Cavia porcellus PADI2, Uncharacterized protein

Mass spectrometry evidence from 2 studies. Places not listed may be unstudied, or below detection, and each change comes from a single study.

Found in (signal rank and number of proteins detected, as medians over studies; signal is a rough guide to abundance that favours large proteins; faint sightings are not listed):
retina [rank 430 of 6600 (1 study)]
sclera [rank 510 of 6100 (1 study)]
cochlea [rank 380 of 1300 (1 study)]
choroid [rank 1200 of 6700 (1 study)]